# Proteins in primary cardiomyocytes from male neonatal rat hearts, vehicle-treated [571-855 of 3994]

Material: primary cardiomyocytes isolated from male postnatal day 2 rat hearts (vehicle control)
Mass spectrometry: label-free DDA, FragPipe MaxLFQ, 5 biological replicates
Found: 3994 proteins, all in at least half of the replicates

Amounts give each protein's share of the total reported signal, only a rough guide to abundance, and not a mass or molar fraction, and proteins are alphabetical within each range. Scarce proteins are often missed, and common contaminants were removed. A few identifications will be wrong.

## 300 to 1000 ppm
Dbnl (Drebrin-like protein); Gng12 (Guanine nucleotide-binding protein subunit gamma); Hnrnph1 (Heterogeneous nuclear ribonucleoprotein H1, isoform CRA_b); Mycbp (RCG31143); Otub1 (Ubiquitin thioesterase OTUB1); Pkp2 (Plakophilin-2); Psme2 (Proteasome activator complex subunit 2); Rab1a (small monomeric GTPase); Rpl13a (Large ribosomal subunit protein uL13); Rpl19 (Ribosomal protein L19); Rpl21 (Large ribosomal subunit protein eL21).
Samm50 (Sorting and assembly machinery component 50 homolog); Sfpq (Splicing factor proline/glutamine rich (Polypyrimidine tract binding protein associated)); Suclg1 (Succinate--CoA ligase).

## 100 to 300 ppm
Acadm (Medium-chain specific acyl-CoA dehydrogenase, mitochondrial); Acp1 (Low molecular weight phosphotyrosine protein phosphatase); Acsl1 (Long-chain-fatty-acid--CoA ligase); Actr1a (ARP1 actin-related protein 1 homolog A (Yeast) (Predicted), isoform CRA_a); Actr3 (ARP3 actin-related protein 3 homolog (Yeast)); Ahcy (Adenosylhomocysteinase); Ak3 (GTP:AMP phosphotransferase AK3, mitochondrial); Akap12 (A kinase (PRKA) anchor protein (Gravin) 12, isoform CRA_c); Aldh6a1 (Methylmalonate-semialdehyde/malonate-semialdehyde dehydrogenase [acylating], mitochondrial); Aldoc (Fructose-bisphosphate aldolase); Anxa7 (Annexin); Api5 (Apoptosis inhibitor 5); Apobec2 (mRNA(cytosine(6666)) deaminase); Arf1 (ADP-ribosylation factor); Atic (Bifunctional purine biosynthesis protein ATIC); Atp2a1 (Calcium-transporting ATPase); Atp6v1e1 (ATPase, H+ transporting, V1 subunit E isoform 1, isoform CRA_a); Atp6v1g1 (V-type proton ATPase subunit G).
Atxn10 (Ataxin-10); B2m (Beta-2-microglobulin); Bag6 (Large proline-rich protein BAG6); Bcam (Basal cell adhesion molecule); Bcap31 (B-cell receptor-associated protein); Bclaf1 (BCL2-associated transcription factor 1, isoform CRA_a); Bola2 (BolA-like protein 2); Btf3l4 (Transcription factor BTF3); Cap1 (Adenylyl cyclase-associated protein); Capg (Macrophage-capping protein); Capns1 (Calpain, small subunit 1, isoform CRA_a); Capza1 (F-actin-capping protein subunit alpha); Capza2 (F-actin-capping protein subunit alpha); Cav1 (Caveolin); Cavin3 (Protein kinase C, delta binding protein); Cbx3 (Chromobox homolog 3 (HP1 gamma homolog, Drosophila)); Cct4 (T-complex protein 1 subunit delta); Cct6a (T-complex protein 1 subunit zeta).
Cct7 (T-complex protein 1 subunit eta); Cdc37 (Hsp90 co-chaperone Cdc37); Cdh13 (Cadherin-13); Chmp4bl1 (RCG37275, isoform CRA_b); Ciapin1 (Anamorsin); Cisd2 (CDGSH iron-sulfur domain-containing protein 2); Clta (Clathrin light chain); Cmpk1 (UMP-CMP kinase); Cndp2 (Cytosolic non-specific dipeptidase); Cnn1 (Calponin); Coa3 (Cytochrome c oxidase assembly factor 3); Col1a1 (Collagen alpha-1(I) chain); Cotl1 (Coactosin-like protein); Cox6a2 (Cytochrome c oxidase subunit); Cox7c (Cytochrome c oxidase subunit 7C, mitochondrial); Cpd (Carboxypeptidase D); Crk (Adapter molecule crk); Cse1l (Exportin-2).
Ctnnd1 (Catenin (Cadherin associated protein), delta 1 (Predicted), isoform CRA_a); Cttn (Src substrate cortactin); Cuta (Protein CutA); Cyb5a (Cytochrome b5); Dazap1 (DAZ-associated protein 1); Ddx39b (RNA helicase); Dnpep (Aspartyl aminopeptidase); Dpp7 (Dipeptidyl peptidase 2); Eci2 (Enoyl-CoA delta isomerase 2); Edf1 (Endothelial differentiation-related factor 1); Eif1 (Eukaryotic translation initiation factor 1); Eif2s2 (Eukaryotic translation initiation factor 2 subunit 2); Eif3a (Eukaryotic translation initiation factor 3 subunit A); Eif3g (Eukaryotic translation initiation factor 3 subunit G); Eif3j (Eukaryotic translation initiation factor 3 subunit J); Eif3k (Eukaryotic translation initiation factor 3 subunit K); Eif3s5_predicted (Deubiquitinating enzyme eIF3f); Eif4e (Eukaryotic translation initiation factor 4E).
Eif5 (Eukaryotic translation initiation factor 5); Eif6 (Eukaryotic translation initiation factor 6); Enah (Protein enabled homolog); Eno3 (Beta-enolase); Ensa (Alpha-endosulfine); Erp44 (Endoplasmic reticulum resident protein 44); Etfdh (Electron transfer flavoprotein-ubiquinone oxidoreductase); Fasn (Fatty acid synthase); Fdx1 (Adrenal ferredoxin); Fis1 (Mitochondrial fission 1 protein); Fkbp2 (peptidylprolyl isomerase); Fn1 (Fibronectin); G6pd (Glucose-6-phosphate 1-dehydrogenase); Glg1 (Golgi apparatus protein 1); Glipr2 (Golgi-associated plant pathogenesis-related protein 1); Glod4 (Glyoxalase domain-containing protein 4); Glrx3 (Glutaredoxin-3); Glud1 (Glutamate dehydrogenase 1, mitochondrial).
Gmfb (Glia maturation factor); Gnao1 (Guanine nucleotide-binding protein G(o) subunit alpha); Gpc1 (Glypican-1); Gprc5a (G protein-coupled receptor, family C, group 5, member A); H1f0 (Histone H1.0); Hadh (Hydroxyacyl-coenzyme A dehydrogenase, mitochondrial); Hebp1 (Heme-binding protein 1); Hgs (Hepatocyte growth factor-regulated tyrosine kinase substrate); Hint2 (Histidine triad nucleotide binding protein 2 (Predicted), isoform CRA_a); Hmgn2 (Non-histone chromosomal protein HMG-17); Hnrnpl (RCG53531, isoform CRA_a); Hsd17b10 (3-hydroxyacyl-CoA dehydrogenase type-2); Hspa4 (Heat shock 70 kDa protein 4); Hsph1 (Heat shock protein 105 kDa); Iah1 (Isoamyl acetate-hydrolyzing esterase 1 homolog); Idh1 (Isocitrate dehydrogenase); Idh3b (Isocitrate dehydrogenase); Idh3g (Isocitrate dehydrogenase).
Itga1 (Integrin alpha-1); Ivd (Isovaleryl-CoA dehydrogenase, mitochondrial); Jpt1 (HN1); Khdrbs1 (KH domain-containing, RNA-binding, signal transduction-associated protein 1); Kpna2 (Importin subunit alpha); Ktn1 (RCG61305, isoform CRA_a); Lama5 (Laminin subunit alpha-5); Lamc1 (Laminin subunit gamma-1); Ldlr (Low-density lipoprotein receptor); Letm1 (Mitochondrial proton/calcium exchanger protein); Lman1 (Lectin, mannose-binding, 1, isoform CRA_a); Lman2 (Lman2 protein); LOC311254 (Dihydrolipoamide acetyltransferase component of pyruvate dehydrogenase complex); LOC316130 (Similar to mannose-6-phosphate receptor binding protein 1, isoform CRA_a); LOC499022 (Similar to quaking homolog, KH domain RNA binding isoform HQK-6, isoform CRA_a); Lonp1 (Lon protease homolog, mitochondrial); Macf1 (Actin cross-linking family 7); Map1a (Microtubule-associated protein 1 A, isoform CRA_c).
Matr3 (Matrin-3); Mcam (Cell surface glycoprotein MUC18); Mesd (LRP chaperone MESD); Myh10 (Myosin-10); Ndufa9 (NADH dehydrogenase [ubiquinone] 1 alpha subcomplex subunit 9, mitochondrial); Ndufb7 (NADH dehydrogenase [ubiquinone] 1 beta subcomplex subunit 7); Ndufc2 (NADH dehydrogenase [ubiquinone] 1 subunit C2); Ndufv1 (NADH dehydrogenase [ubiquinone] flavoprotein 1, mitochondrial); Niban2 (Protein Niban 2); Nit2 (Omega-amidase NIT2); Nme1 (Nucleoside diphosphate kinase); Npc2 (NPC intracellular cholesterol transporter 2); Nucb1 (Nucleobindin-1); Nucb2 (Nucleobindin 2, isoform CRA_b); Nudc (Nuclear migration protein nudC); P4ha1 (Prolyl 4-hydroxylase subunit alpha-1); P4ha2 (procollagen-proline 4-dioxygenase); Pa2g4 (Proliferation-associated protein 2G4).
Pacsin2 (Protein kinase C and casein kinase substrate in neurons 2, isoform CRA_b); Pafah1b2 (Platelet-activating factor acetylhydrolase IB subunit alpha2); Parva (Parvin, alpha, isoform CRA_a); Pawr (PRKC, apoptosis, WT1, regulator); Pcmt1 (Protein-L-isoaspartate O-methyltransferase); Pcna (Proliferating cell nuclear antigen); Pdap1 (PDGFA associated protein 1); Pdcd6 (Programmed cell death protein 6); Pea15 (Astrocytic phosphoprotein PEA-15); Pfdn1 (Prefoldin subunit 1); Pfdn2 (Prefoldin subunit 2); Pfdn4 (Prefoldin subunit 4); Pgam2 (Phosphoglycerate mutase); Pgd (6-phosphogluconate dehydrogenase, decarboxylating); Pgrmc1 (Membrane-associated progesterone receptor component 1); Pgrmc2 (Progesterone receptor membrane component 2, isoform CRA_a); Pls3 (Plastin-3); Plxnb2 (Plexin-B2).
Pnpo (Pyridoxine-5'-phosphate oxidase); Ppa1 (inorganic diphosphatase); Ppm1g (Protein phosphatase 1G); Ppp1r12b (Protein phosphatase 1 regulatory subunit); Prep (Prolyl endopeptidase); Psap (Prosaposin); Psip1 (PC4 and SFRS1-interacting protein); Psma2 (Proteasome subunit alpha type); Psma3 (Proteasome subunit alpha type); Psma6 (Proteasome subunit alpha type); Psmb6 (Proteasome subunit beta); Psmb7 (Proteasome (Prosome, macropain) subunit, beta type 7); Psmc3 (26S proteasome regulatory subunit 6A); Psmc4 (26S proteasome regulatory subunit 6B); Psmd11 (26S proteasome non-ATPase regulatory subunit 11); Psmd13 (26S proteasome non-ATPase regulatory subunit 13); Psmd2 (26S proteasome non-ATPase regulatory subunit 2); Psmd7 (26S proteasome non-ATPase regulatory subunit 7).
Psme3 (Proteasome activator complex subunit 3); Ptgis (Prostacyclin synthase); Pvr (Poliovirus receptor); Rac1 (small monomeric GTPase); Rangap1 (Ran GTPase-activating protein 1); Rbbp7 (Retinoblastoma binding protein 7, isoform CRA_c); rCG_22435 (BAG family molecular chaperone regulator 2); rCG_26696 (non-specific serine/threonine protein kinase); rCG_31305 (RCG31305); rCG_31964 (RCG31964, isoform CRA_b); rCG_36992 (RCG36992); rCG_42329 (RCG42329, isoform CRA_a); rCG_62684 (Peptidyl-prolyl cis-trans isomerase); RGD1309710_predicted (Similar to RIKEN cDNA 0610038D11 (Predicted), isoform CRA_a); RGD1561067_predicted (Similar to RNA binding protein gene with multiple splicing (Predicted), isoform CRA_c); Rhoc (Ras homolog gene family, member C (Predicted), isoform CRA_a); Rpl10 (RCG43853); Rpl15 (Ribosomal protein L15).
Rpl18a (Large ribosomal subunit protein eL20); Rpl23 (Large ribosomal subunit protein uL14); Rpl26 (Large ribosomal subunit protein uL24); Rpl28 (Large ribosomal subunit protein eL28); Rpl30 (Large ribosomal subunit protein eL30); Rpl32 (RCG29682, isoform CRA_a); Rpl35 (Large ribosomal subunit protein uL29); Rpl36 (60S ribosomal protein L36); Rpn1 (Dolichyl-diphosphooligosaccharide--protein glycosyltransferase subunit 1); Rpn2 (Dolichyl-diphosphooligosaccharide--protein glycosyltransferase subunit 2); Rps19 (Small ribosomal subunit protein eS19); Rps23 (Small ribosomal subunit protein uS12); Rps26 (40S ribosomal protein S26); Rps27 (40S ribosomal protein S27); Rps6 (40S ribosomal protein S6); Rps8 (40S ribosomal protein S8); Rsu1 (Ras suppressor protein 1); Rtn3 (Reticulon).
Sar1a (small monomeric GTPase); Sarnp (SAP domain-containing ribonucleoprotein); Scamp1 (Secretory carrier-associated membrane protein); Scarb2 (Scavenger receptor class B, member 2, isoform CRA_a); Sec61b (Protein transport protein Sec61 subunit beta); Septin11 (Septin-11); Septin2 (Septin); Septin9 (Septin-9); Serpinb2 (Serine (Or cysteine) proteinase inhibitor, clade B, member 2); Sgta (Small glutamine-rich tetratricopeptide repeat-containing protein alpha); Shmt2 (Serine hydroxymethyltransferase); Slc25a11 (Mitochondrial 2-oxoglutarate/malate carrier protein); Slc8a1 (Sodium/calcium exchanger 1); Slirp (SRA stem-loop-interacting RNA-binding protein, mitochondrial); Snrpa (U1 small nuclear ribonucleoprotein A); Snrpd3 (Small nuclear ribonucleoprotein Sm D3); Snrpg (Small nuclear ribonucleoprotein G); Snu13 (NHP2-like protein 1).
Snx3 (Sorting nexin-3); Srsf5 (Serine/arginine-rich splicing factor 5); Ssb (Lupus La protein homolog); Ssbp1 (Single-stranded DNA-binding protein, mitochondrial); Ssr4 (Translocon-associated protein subunit delta); Stmn1 (Stathmin); Stx12 (Syntaxin-12); Sub1 (Activated RNA polymerase II transcriptional coactivator p15); Tardbp (TAR DNA-binding protein 43); Tax1bp3 (Tax1-binding protein 3); Tfam (Transcription factor A, mitochondrial); Tfrc (Transferrin receptor protein 1); Thbs1 (Thrombospondin-1); Timm8b (Mitochondrial import inner membrane translocase subunit); Tkt (Transketolase); Tmem109 (Transmembrane protein 109, isoform CRA_a); Tmod1 (Tropomodulin 1); Tomm20 (Mitochondrial import receptor subunit TOM20 homolog).
Tomm22 (Mitochondrial import receptor subunit TOM22 homolog); Tomm5 (RCG54790, isoform CRA_c); Tpp1 (Tripeptidyl-peptidase 1); Tra2b (Transformer-2 protein homolog beta); Tsn (Translin); Tst (Sulfurtransferase); Tubb2a (Tubulin beta chain); Txn2 (Thioredoxin, mitochondrial); Txndc5 (Thioredoxin domain-containing protein 5); U2af1 (RCG60540, isoform CRA_a); U2surp (U2 snRNP-associated SURP motif-containing protein); Ube2d3 (E2 ubiquitin-conjugating enzyme); Ube2k (Ubiquitin-conjugating enzyme E2 K); Ube2m (NEDD8-conjugating enzyme UBC12); Usp5 (Ubiquitin carboxyl-terminal hydrolase); Vamp8 (Vesicle-associated membrane protein 8); Vasp (Vasodilator-stimulated phosphoprotein); Vat1 (Synaptic vesicle membrane protein VAT-1 homolog).
Vnn1 (Pantetheinase).